== Schizosaccharomyces pombe rrp7, Ribosomal RNA-processing protein 7 [O94683] ==

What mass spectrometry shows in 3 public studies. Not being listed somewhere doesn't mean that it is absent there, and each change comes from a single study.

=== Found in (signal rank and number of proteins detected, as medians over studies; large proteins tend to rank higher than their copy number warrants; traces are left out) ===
cultured cells  #1500 of 3600 (1 study)

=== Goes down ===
Schizosaccharomyces pombe whole-cell lysates; phosphate-free medium for 4 h vs before starvation: 1.4x
Schizosaccharomyces pombe whole-cell lysates; phosphate-free medium for 8 h vs before starvation: 1.7x
Schizosaccharomyces pombe whole-cell lysates; phosphate-free medium for 12 h vs before starvation: 1.7x
Schizosaccharomyces pombe whole-cell lysates; phosphate-free medium for 24 h vs before starvation: 1.5x
culture medium of Schizosaccharomyces pombe cells grown in defined synthetic medium for 12 h; phosphate starvation for 12 h vs phosphate-replete medium: 2.9x (n=3)